Equus caballus ESD – S-formylglutathione hydrolase [A0A9L0T766]

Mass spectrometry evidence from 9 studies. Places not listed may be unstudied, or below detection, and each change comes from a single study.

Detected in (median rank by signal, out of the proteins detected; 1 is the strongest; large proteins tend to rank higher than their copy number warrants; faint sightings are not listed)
left atrium; rank 160 of 3100 (3 studies, 71 to 280)
left ventricle; rank 180 of 3600 (2 studies, 59 to 300)
right atrium; rank 200 of 3900 (2 studies, 62 to 330)
right ventricle; rank 310 of 4600 (1 study)
endometrium; rank 220 of 2000 (1 study)
articular cartilage; rank 280 of 3000 (1 study)
superficial digital flexor tendon; rank 390 of 4600 (1 study)
common digital extensor tendon; rank 400 of 3800 (1 study)
deep digital flexor tendon; rank 410 of 3900 (1 study)
myofibroblasts; rank 500 of 3200 (1 study)
uterine fluid; rank 190 of 360 (1 study)
dental pulp; rank 370 of 880 (1 study)
yolk sac fluid; rank 420 of 660 (1 study)